**Col11a1 (Collagen alpha-1(XI) chain), Mus musculus**

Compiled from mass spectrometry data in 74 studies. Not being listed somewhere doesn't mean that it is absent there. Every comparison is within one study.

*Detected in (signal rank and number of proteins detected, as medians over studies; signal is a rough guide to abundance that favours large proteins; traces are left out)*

amniotic fluid [no. 65 of 530 (1 study)]
cornea [no. 90 of 1000 (2 studies, 57 to 120)]
nucleus pulposus [no. 280 of 4300 (1 study)]
cornea (Mus musculus with Homo sapiens) [no. 120 of 830 (1 study)]
thoracic aorta [no. 510 of 7900 (1 study)]
periodontal ligament [no. 140 of 500 (1 study)]
lung fibroblasts [no. 640 of 7100 (1 study)]
urine [no. 230 of 600 (2 studies, 140 to 310)]
forepaw [no. 660 of 3500 (1 study)]
soleus muscle [no. 820 of 4500 (4 studies, 590 to 1600)]
fibroblasts [no. 1200 of 7900 (1 study)]
blood myeloid cells [no. 1200 of 6000 (1 study)]
cardiomyocytes [no. 500 of 910 (1 study)]
tenocytes [no. 1600 of 6200 (1 study)]
calvarial osteoblasts [no. 1400 of 4800 (1 study)]
cochlea [no. 800 of 1300 (1 study)]
circle of Willis [no. 1600 of 4000 (1 study)]
skeletal muscle [no. 1600 of 3800 (5 studies, 460 to 2200)]
calvaria [no. 1800 of 4600 (1 study)]
embryo head [no. 2300 of 7400 (1 study)]
muscle [no. 1600 of 3500 (1 study)]
sciatic nerve [no. 2400 of 7000 (3 studies, 1700 to 3600)]
tendon [no. 1600 of 3000 (2 studies, 1100 to 2100)]
pericytes [no. 2100 of 5000 (1 study)]
granulosa cells [no. 1700 of 3200 (1 study)]
quadriceps muscle [no. 1800 of 3600 (1 study)]
ovary [no. 2800 of 7900 (1 study)]
NIH-3T3 cells [no. 2300 of 5300 (2 studies, 1800 to 2800)]
spinal cord neural stem cells [no. 2400 of 5400 (1 study)]
right ventricle [no. 2400 of 4900 (1 study)]
sublingual gland [no. 2200 of 3900 (1 study)]
tibialis anterior muscle [no. 1900 of 3000 (1 study)]
forearm bone [no. 3000 of 6400 (1 study)]
retina [no. 3400 of 7700 (1 study)]
submandibular gland [no. 2500 of 3900 (1 study)]
muscle-tendon junction [no. 2400 of 3400 (1 study)]
left ventricle [no. 2800 of 4800 (1 study)]
embryonic fibroblasts [no. 3300 of 6400 (12 studies, middle half 1300 to 3800)]
kidney [no. 3700 of 7500 (2 studies, 2500 to 4900)]
spinal cord stem cell cultures [no. 3000 of 4900 (1 study)]
neural stem cells [no. 2800 of 4000 (1 study)]
skin fibroblasts [no. 3300 of 5400 (1 study)]
cerebral cortex [no. 4300 of 6800 (1 study)]
mammary xenograft tumor (Homo sapiens with Mus musculus) [no. 5500 of 8300 (1 study)]

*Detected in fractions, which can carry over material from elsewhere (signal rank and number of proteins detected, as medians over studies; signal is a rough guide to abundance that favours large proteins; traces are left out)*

tail tendon, high salt/SDS extract [no. 280 of 1100 (1 study)]
astrocytes, culture medium [no. 530 of 3400 (1 study)]
9091 pancreatic cancer cells, culture medium [no. 780 of 2700 (1 study)]

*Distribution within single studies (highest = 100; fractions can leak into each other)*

dorsal root ganglion 100, paw skin 55, sciatic nerve 49

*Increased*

low-quality vs standard-quality feeder layer, medium at 6 h, in conditioned medium of lethally irradiated mouse 3T3-J2 fibroblast feeder cells: quantified only in LQ 6 h (n=3)
low-quality vs standard-quality feeder layer, medium at 16 h, in conditioned medium of lethally irradiated mouse 3T3-J2 fibroblast feeder cells: 4.5-fold (n=3)
H. pylori gavage (4 weeks) vs water gavage, in serum of mice: 2.3-fold (n=6)
neonatal vs normal-hearing adult, in cochleae of male BALB/c mice vs cochleae of adult male BALB/c mice: 3.9-fold (n=3)
Fbn1 G234D/G234D homozygous mutant vs wild type, in secretome of cultured mouse dermal fibroblasts: 2.4-fold (n=3)
bleomycin (21 days) vs PBS, in wild type, in lung of adult C57BL/6J mice: 1.6-fold (n=3)
oim/oim vs wild type, C57BL/6J background, in tail tendon of 18-week-old female C57BL/6J mice, high-salt and SDS extract fraction: 5.5-fold (n=3)
proximal tubule megalin deletion vs Cre-negative control, before cardiac arrest and CPR, in 24 h urine collections from adult LRP2(fl/fl);apoE-Cre mice: 160-fold (n=2)

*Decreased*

day 17 vs day 15, in amniotic fluid of mouse fetuses: 5.2-fold (n=3)
day 17 vs day 11, in amniotic fluid of mouse fetuses: 2.7-fold (n=3)
CYLD-deficient vs wild-type, day 3 of reprogramming, in mouse embryonic fibroblasts and early iPSC colonies during reprogramming with Yamanaka factors: 2.2-fold (n=3)
day 3 vs day 0 of reprogramming, wild-type, in mouse embryonic fibroblasts and early iPSC colonies during reprogramming with Yamanaka factors: 4.5-fold (n=3)
day 3 vs day 0 of reprogramming, CYLD-deficient, in mouse embryonic fibroblasts and early iPSC colonies during reprogramming with Yamanaka factors: 5.5-fold (n=3)
200 nM halofuginone (5 h) vs untreated, in eIF2α S/S cells, in mouse embryonic fibroblasts with wild-type eIF2α (S/S): 2.3-fold (n=2)
LB100 vs control shRNA without drug, both after 3 h telomere uncapping at 37 °C, in TRF2ts Trf2-/-;p53-/- mouse embryonic fibroblasts: 1.9-fold (n=3)
450 mOsm/l medium vs 350 mOsm/l control, both at 37 °C, in quiescent primary lung fibroblasts from mice, grown to confluence in culture: 1.6-fold (n=2)
day 21 vs day 7 of osteogenic differentiation, in matrix vesicles isolated from extracellular matrix of MC3T3-E1 mouse osteoblast cultures: 6.6-fold (n=3)
Erk1 R84S vs wild-type Erk1, day 3, in NIH3T3 mouse fibroblast stable clones expressing human Erk1: 8.4-fold (n=3)
Erk1 R84H vs wild-type Erk1, day 3, in NIH3T3 mouse fibroblast stable clones expressing human Erk1: 9.3-fold (n=3)
siRNA knockdown vs negative control siRNA, in cultured NG2-positive pericytes from mouse skin: 2-fold (n=3)
imiquimod with vehicle gel vs vehicle gel only, in back skin of adult mice: 2.4-fold (n=6)

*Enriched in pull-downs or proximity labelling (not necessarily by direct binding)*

HDAC1-FLAG pull-down vs control pull-down, in anti-FLAG pull-downs from mouse embryonic fibroblasts: 3.2-fold (n=4)

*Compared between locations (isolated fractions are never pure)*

dorsal spinal cord vs dorsal root ganglia, in Mus musculus: quantified only in DRG (n=6)

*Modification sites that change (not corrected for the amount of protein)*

T506 O-GalNAc glycosylation (Q61245): Galnt3 knockout vs wild type, in submandibular gland of six-month-old male mice: 1.3-fold lower (n=2)